LHPP (Phospholysine phosphohistidine inorganic pyrophosphate phosphatase) in Homo sapiens (entries 1 to 271 of 542)

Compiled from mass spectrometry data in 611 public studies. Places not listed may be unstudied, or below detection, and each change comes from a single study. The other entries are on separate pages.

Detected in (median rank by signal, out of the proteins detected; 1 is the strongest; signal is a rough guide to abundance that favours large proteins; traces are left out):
- brainstem  no. 230 of 4000 (1 study)
- adrenal medulla  no. 260 of 2400 (1 study)
- olfactory bulb  no. 300 of 3000 (2 studies, 240 to 350)
- lymph node  no. 280 of 2000 (1 study)
- kidney tubules  no. 560 of 5000 (1 study)
- anterior lens capsule  no. 720 of 5500 (1 study)
- substantia nigra  no. 680 of 4800 (3 studies, 490 to 790)
- dorsolateral prefrontal cortex  no. 520 of 2800 (1 study)
- medulla oblongata  no. 560 of 2900 (1 study)
- sweat  no. 330 of 920 (2 studies, 320 to 340)
- bronchoalveolar lavage fluid  no. 470 of 1900 (2 studies, 440 to 500)
- choroid plexus organoids  no. 870 of 6300 (1 study)
- amygdala  no. 460 of 1700 (1 study)
- naive T cells  no. 820 of 5400 (1 study)
- white matter  no. 570 of 2600 (5 studies, 470 to 1400)
- primary hepatocytes  no. 790 of 4900 (3 studies, 520 to 810)
- bone marrow mesenchymal stem cells  no. 760 of 4000 (1 study)
- cerebellar cortex  no. 470 of 1500 (1 study)
- hepatocytes  no. 730 of 3500 (7 studies, 460 to 1600)
- memory T cells  no. 920 of 5500 (1 study)
- chronic lymphocytic leukemia cells  no. 820 of 3800 (3 studies, 630 to 950)
- skull  no. 880 of 4200 (2 studies, 700 to 1100)
- bile  no. 610 of 2000 (2 studies, 610 to 620)
- meninges  no. 720 of 2800 (2 studies, 510 to 930)
- premotor cortex  no. 830 of 3700 (1 study)
- tear fluid  no. 720 of 2700 (6 studies, 480 to 1000)
- frontal cortex  no. 840 of 3500 (6 studies, 260 to 1200)
- hippocampus  no. 930 of 4100 (4 studies, 790 to 1100)
- temporal lobe  no. 890 of 3800 (1 study)
- thyroid gland  no. 950 of 4000 (3 studies, 650 to 980)
- rectal cancer  no. 950 of 4000 (1 study)
- brain  no. 1000 of 4700 (5 studies, 350 to 2900)
- cerebral cortex  no. 1100 of 5500 (5 studies, 790 to 2300)
- liver  no. 1100 of 4700 (19 studies, middle half 740 to 1400)
- perirhinal cortex  no. 1100 of 4900 (1 study)
- amnion  no. 720 of 2100 (1 study)
- upper respiratory tract swabs (Homo sapiens with Severe acute respiratory syndrome coronavirus 2)  no. 560 of 1200 (1 study)
- head and neck squamous cell carcinoma tumor  no. 1500 of 9200 (1 study)
- lymph node perfusate  no. 620 of 1500 (1 study)
- CD4+CCR6+ T cells  no. 1100 of 5000 (1 study)
- tear fluid and conjunctival cells  no. 540 of 1100 (1 study)
- kidney  no. 870 of 2800 (8 studies, middle half 690 to 1200)
- conventional CD4+ T cells  no. 900 of 3000 (1 study)
- CA1 region of hippocampus  no. 1200 of 5300 (1 study)
- cartilage chondrocytes  no. 920 of 3100 (1 study)
- thyroid  no. 750 of 2000 (2 studies, 320 to 1200)
- lens  no. 490 of 880 (2 studies, 430 to 560)
- intestinal epithelial cell monolayers  no. 1200 of 5500 (1 study)
- sperm  no. 1000 of 3600 (4 studies, 760 to 2700)
- glioblastoma  no. 1300 of 6400 (3 studies, 1100 to 3800)
- articular chondrocytes  no. 1400 of 7200 (1 study)
- intermediate monocytes  no. 1100 of 4100 (1 study)
- pancreas  no. 1100 of 4400 (4 studies, 570 to 1700)
- occipital cortex  no. 1100 of 3800 (1 study)
- meningioma  no. 810 of 2100 (1 study)
- entorhinal cortex  no. 1200 of 4800 (1 study)
- seminal plasma  no. 490 of 780 (1 study)
- right ventricle myocardium  no. 910 of 2600 (1 study)
- cerebellum  no. 1100 of 3700 (5 studies, 450 to 1200)
- 2-cell embryo  no. 1400 of 6100 (1 study)
- adrenal gland  no. 1400 of 6300 (3 studies, 470 to 2300)
- vertebra  no. 1400 of 5700 (1 study)
- coronary artery  no. 540 of 880 (1 study)
- ocular surface  no. 730 of 1600 (1 study)
- left ventricle myocardium  no. 940 of 2700 (1 study)
- germinal vesicle oocytes  no. 1400 of 6000 (1 study)
- dentate gyrus  no. 1300 of 4900 (1 study)
- lung  no. 1600 of 7300 (4 studies, 1400 to 2500)
- red blood cells  no. 540 of 840 (2 studies, 520 to 560)
- Purkinje cells  no. 1100 of 3400 (1 study)
- glomerulus  no. 1000 of 2900 (2 studies)
- stratum corneum  no. 1100 of 3500 (1 study)
- kidney cortex  no. 1300 of 4600 (2 studies, 1000 to 1600)
- HCC1937 cells  no. 1200 of 4100 (1 study)
- myotubes  no. 1300 of 4800 (1 study)
- thoracic aorta  no. 1600 of 6800 (1 study)
- CD3+ T cells  no. 1100 of 3100 (1 study)
- blood  no. 1200 of 3400 (1 study)
- left atrium  no. 1400 of 5300 (1 study)
- regulatory T cells  no. 1100 of 3100 (1 study)
- HepaRG cells  no. 940 of 2200 (3 studies, 740 to 1200)
- dermal interstitial fluid  no. 600 of 900 (1 study)
- placenta barrier model  no. 1700 of 7000 (1 study)
- B cells  no. 1300 of 4400 (2 studies, 950 to 1700)
- BJ fibroblasts  no. 1000 of 2500 (1 study)
- prostate cancer organoids  no. 1700 of 7100 (1 study)
- naive B cells  no. 1200 of 3300 (2 studies, 990 to 1300)
- peripheral blood mononuclear cells  no. 1600 of 5900 (5 studies, 1100 to 3000)
- epidermal keratinocytes  no. 1000 of 2500 (2 studies, 330 to 1700)
- double-positive cells  no. 1600 of 5800 (1 study)
- colon submucosa/wall  no. 1100 of 3000 (1 study)
- exocrine pancreas  no. 1600 of 5800 (2 studies, 1100 to 2100)
- colon  no. 1200 of 3600 (6 studies, 760 to 2000)
- cultured adipocytes  no. 1600 of 6000 (1 study)
- olfactory mucosa  no. 1200 of 3300 (1 study)
- blastocyst  no. 1600 of 5800 (1 study)
- subcutaneous adipose tissue  no. 1200 of 3100 (4 studies, 840 to 2200)
- right atrium  no. 1500 of 5200 (2 studies, 1300 to 1800)
- sonicate fluid  no. 680 of 1000 (1 study)
- bone marrow plasma cells  no. 1700 of 5900 (1 study)
- neurons  no. 1600 of 5800 (1 study)
- pelvis  no. 1600 of 5400 (1 study)
- skin tumor  no. 1700 of 6500 (1 study)
- pelvis bone marrow  no. 1600 of 5500 (1 study)
- paraganglioma  no. 1300 of 3500 (1 study)
- prefrontal cortex  no. 900 of 1600 (3 studies, 290 to 1700)
- liver metastasis  no. 1900 of 7000 (1 study)
- bone marrow mesenchymal stromal cells  no. 1700 of 5800 (1 study)
- semen  no. 950 of 1800 (1 study)
- T cells  no. 1500 of 4600 (4 studies, 720 to 3200)
- mobilized peripheral blood CD34+ cells  no. 2100 of 8300 (1 study)
- iPSC-derived midbrain dopaminergic neurons  no. 1900 of 6800 (2 studies, 610 to 3100)
- retina  no. 1500 of 4100 (2 studies, 880 to 2100)
- synovial fibroblasts  no. 1800 of 6000 (1 study)
- urinary bladder  no. 1600 of 4600 (1 study)
- CD8+ T cells  no. 1100 of 2400 (2 studies, 1000 to 1200)
- thrombus  no. 1100 of 2300 (1 study)
- parietal cortex  no. 1400 of 3700 (1 study)
- motor cortex  no. 1300 of 3000 (1 study)
- pancreatic islets  no. 1600 of 4700 (3 studies, 940 to 2200)
- KM12C cells  no. 1900 of 6800 (1 study)
- appendix  no. 1100 of 2000 (1 study)
- colon mucosa  no. 1300 of 3300 (3 studies, 1200 to 2100)
- retinal pigment epithelium  no. 2000 of 7100 (1 study)
- high-grade glioma  no. 1600 of 4600 (1 study)
- hepatocyte spheroids  no. 1400 of 3200 (3 studies, 1100 to 1600)
- visceral adipose tissue  no. 1200 of 2300 (3 studies, 770 to 1200)
- kidney tubulointerstitium  no. 2000 of 6800 (1 study)
- leukemic stem/progenitor cells  no. 2200 of 7800 (1 study)
- Caco-2 cells  no. 1600 of 3900 (2 studies, 1300 to 1800)
- carotid artery  no. 1200 of 2200 (1 study)
- intestine  no. 1200 of 2200 (1 study)
- AML blasts  no. 2000 of 5800 (2 studies, 1300 to 2600)
- skeletal muscle  no. 1800 of 4700 (3 studies, 1400 to 3500)
- neural progenitor cells  no. 2100 of 6500 (2 studies, 1700 to 2500)
- mesangial cells  no. 2200 of 6800 (1 study)
- granulosa cells  no. 1800 of 4600 (3 studies, 1700 to 2400)
- lung tumor  no. 2000 of 5700 (4 studies, 1900 to 2500)
- patient-derived tumoroids  no. 2200 of 6600 (1 study)
- esophagus  no. 2100 of 6000 (1 study)
- iPSC-derived microglia  no. 2200 of 6700 (2 studies, 2000 to 2500)
- skull bone marrow  no. 1800 of 4300 (1 study)
- CD34+ hematopoietic stem/progenitor cells  no. 2300 of 7000 (1 study)
- metastatic pancreatic ductal adenocarcinoma tumor  no. 2300 of 7000 (1 study)
- COR-L24 cells  no. 2500 of 8500 (1 study)
- neutrophils  no. 1900 of 5000 (1 study)
- pancreatic tumor  no. 2500 of 8200 (2 studies, 1600 to 3300)
- telencephalic organoids  no. 2100 of 5900 (1 study)
- thymus  no. 1500 of 3100 (1 study)
- air-liquid interface bronchial epithelial cultures (Homo sapiens with Rhinovirus C)  no. 1200 of 1900 (1 study)
- colorectal adenoma  no. 2000 of 5200 (2 studies, 1800 to 2200)
- honeycomb cyst airway  no. 1600 of 3500 (1 study)
- epidermis  no. 1400 of 2600 (1 study)
- NCI-H2030 cells  no. 2200 of 6200 (1 study)
- colon goblet cells  no. 2300 of 6800 (1 study)
- H441 cells  no. 2500 of 7700 (2 studies, 2300 to 2600)
- breast tumor  no. 1900 of 4600 (5 studies, 640 to 4000)
- umbilical cord blood  no. 1300 of 2200 (1 study)
- breast  no. 1900 of 4200 (4 studies, 1200 to 2400)
- skin  no. 1700 of 3600 (4 studies, 260 to 1900)
- nasal epithelium ALI culture  no. 1900 of 4300 (1 study)
- macrophages  no. 1800 of 3600 (2 studies, 1300 to 2200)
- LNCaP AI cells  no. 2400 of 6700 (1 study)
- monocyte-derived macrophages  no. 2300 of 5700 (5 studies, 1800 to 2900)
- hippocampal graft (Homo sapiens with Mus musculus)  no. 2600 of 7600 (1 study)
- teratoma  no. 1800 of 3400 (1 study)
- U937 cells  no. 2400 of 6400 (3 studies, 1100 to 3400)
- A431/CCKBR cells  no. 1800 of 3500 (1 study)
- jejunal enterocytes  no. 2400 of 6200 (1 study)
- nasal epithelium ALI culture (Homo sapiens with Severe acute respiratory syndrome coronavirus 2)  no. 2000 of 4300 (1 study)
- small airway  no. 1600 of 2600 (1 study)
- soleus muscle  no. 1900 of 3600 (1 study)
- nasal mucosa  no. 2000 of 4000 (1 study)
- glomeruli  no. 1900 of 3800 (2 studies, 1100 to 2800)
- mammary xenograft tumor (Homo sapiens with Mus musculus)  no. 2800 of 8100 (1 study)
- ovarian tumor  no. 2700 of 7300 (3 studies, 1900 to 2700)
- trophectoderm-like cells  no. 2900 of 8600 (1 study)
- jejunal mucosa  no. 2500 of 6400 (1 study)
- carotid atherosclerotic plaque  no. 2100 of 4400 (1 study)
- HCT116 cells  no. 2400 of 5700 (26 studies, middle half 2000 to 3900)
- melanoma  no. 2500 of 6100 (2 studies, 2100 to 2800)
- uterine fluid  no. 1600 of 2400 (1 study)
- iPSC-derived cardiomyocytes  no. 3000 of 8600 (2 studies, 1400 to 4500)
- colorectal tumor  no. 2500 of 6100 (3 studies, 1900 to 3900)
- exocrine pancreas parenchyma  no. 2500 of 5900 (1 study)
- circulating osteoprogenitor cells  no. 1700 of 2900 (1 study)
- craniopharyngioma  no. 2400 of 5300 (1 study)
- myocardium  no. 1700 of 2800 (1 study)
- HEL cells  no. 2400 of 5500 (1 study)
- SW1463 cells  no. 3000 of 8600 (1 study)
- TT cells  no. 3000 of 8100 (1 study)
- tumor interstitial fluid  no. 1600 of 2200 (1 study)
- KURAMOCHI cells  no. 2300 of 5100 (1 study)
- skin-derived mast cells  no. 2100 of 4100 (1 study)
- induced regulatory T cells  no. 2000 of 3500 (1 study)
- NCI-H1975 cells  no. 3000 of 7900 (1 study)
- synovial membrane  no. 2800 of 7000 (1 study)
- prostate  no. 1700 of 2500 (3 studies, 710 to 2000)
- OVSAHO cells  no. 2400 of 5000 (1 study)
- T-ALL cells  no. 2900 of 7500 (1 study)
- liver spheroids  no. 2600 of 5900 (1 study)
- iris  no. 1800 of 2800 (1 study)
- KM12SM cells  no. 2800 of 6700 (1 study)
- OPM-2 cells  no. 3100 of 8100 (1 study)
- colon organoids  no. 2400 of 4800 (2 studies, 1200 to 3600)
- ileum  no. 2100 of 3500 (1 study)
- brown adipocytes  no. 1900 of 3100 (1 study)
- SK-OV-3 cells  no. 2200 of 3900 (2 studies, 1900 to 2400)
- medulloblastoma tumor  no. 3200 of 8300 (1 study)
- interventricular septum  no. 2600 of 5400 (1 study)
- UPMM2 cells  no. 1900 of 3000 (1 study)
- iPSC-derived cortical neurons  no. 2400 of 4600 (1 study)
- cortical organoids  no. 2500 of 4900 (4 studies, 1900 to 3500)
- ovary  no. 2100 of 3600 (2 studies, 1500 to 2800)
- PeTa cells  no. 2100 of 3700 (1 study)
- A431 cells  no. 2800 of 6200 (2 studies, 1800 to 3700)
- heart left ventricle  no. 2900 of 6800 (2 studies, 2300 to 3500)
- pancreatic ductal adenocarcinoma xenograft (Homo sapiens with Mus musculus)  no. 1900 of 2800 (1 study)
- pancreatic neuroendocrine neoplasm  no. 3000 of 7000 (1 study)
- enteroids  no. 2800 of 6300 (1 study)
- skin fibroblasts  no. 2400 of 4500 (4 studies, 2000 to 2900)
- sensorimotor cortex  no. 2000 of 3200 (1 study)
- tumor  no. 2800 of 6200 (1 study)
- monocytes  no. 2200 of 3900 (1 study)
- hepatocyte-like cells  no. 2100 of 3300 (1 study)
- monocyte-derived mature dendritic cells (Homo sapiens with Human alphaherpesvirus 1)  no. 2300 of 3900 (1 study)
- tonsil  no. 2600 of 5000 (1 study)
- ovarian carcinoma  no. 2400 of 4400 (1 study)
- MDA-MB-415 cells  no. 2300 of 4000 (1 study)
- Ishikawa cells  no. 2700 of 5400 (2 studies)
- colon cancer cells  no. 2900 of 6100 (1 study)
- monocyte-derived mature dendritic cells (Homo sapiens with Human alphaherpesvirus 2)  no. 2300 of 3900 (1 study)
- H4 neuroglioma cells  no. 2200 of 3500 (1 study)
- monocyte-derived mature dendritic cells  no. 2300 of 3900 (1 study)
- left ventricle  no. 2500 of 4700 (4 studies, 1900 to 4100)
- CD34+ bone marrow cells  no. 2400 of 4100 (1 study)
- vertebra bone marrow  no. 2800 of 5400 (1 study)
- intestinal organoid monolayers (Homo sapiens with microbial community)  no. 3000 of 6300 (1 study)
- medulloblastoma  no. 3300 of 7700 (2 studies, 3100 to 3500)
- pancreatic stroma  no. 2800 of 5300 (1 study)
- A549-hACE2 cells  no. 3100 of 6700 (1 study)
- cardiac organoids  no. 2400 of 3900 (1 study)
- lung adenocarcinoma cells  no. 3200 of 7100 (2 studies, 2700 to 3700)
- spleen  no. 2200 of 3200 (1 study)
- cerebral organoids  no. 3100 of 6500 (6 studies, 700 to 4600)
- endometrium  no. 2400 of 4000 (1 study)
- peripheral blood leukemia cells  no. 2900 of 5700 (2 studies, 2300 to 3500)
- mature monocyte-derived dendritic cells (Homo sapiens with human herpesvirus 2)  no. 2400 of 3800 (1 study)
- heart  no. 2500 of 4200 (1 study)
- iPSC-derived retinal pigment epithelium  no. 3400 of 7600 (1 study)
- blood neutrophils  no. 2500 of 4200 (6 studies, 1500 to 3500)
- T47D cells  no. 2600 of 4300 (2 studies, 1900 to 3200)
- femoral artery  no. 2400 of 3600 (1 study)
- ABC-1 cells  no. 2300 of 3300 (1 study)
- MCF7 cells  no. 3200 of 6600 (11 studies, middle half 2700 to 4300)
- U2OS cells  no. 3400 of 7400 (9 studies, middle half 1900 to 3900)
- peripheral blood leukocytes  no. 2500 of 4100 (1 study)
- keratinocytes  no. 2500 of 4000 (2 studies, 2200 to 2800)
- Kasumi-1 cells  no. 2600 of 4200 (1 study)
- Huh7 cells  no. 3600 of 8200 (5 studies, 2200 to 4300)
- MFM223 and MDA-MB-231 cells  no. 3300 of 6900 (1 study)
- MM.1S cells  no. 3500 of 7600 (2 studies, 2400 to 4500)
- iPSC-derived macrophages  no. 3800 of 9100 (1 study)
- brain organoids (Homo sapiens with Oropouche virus)  no. 2900 of 5200 (1 study)
- middle temporal gyrus  no. 2300 of 3200 (1 study)
- AML cells  no. 3000 of 5700 (2 studies, 2500 to 3500)
- HaCaT cells  no. 3300 of 6800 (2 studies, 2300 to 4300)
- temporal cortex  no. 2800 of 4800 (2 studies, 2400 to 3200)
- NCI-H929 cells  no. 3700 of 8500 (1 study)
- mammary epithelial and breast cancer cell lines  no. 2700 of 4300 (1 study)
- H460 cells  no. 3300 of 6500 (1 study)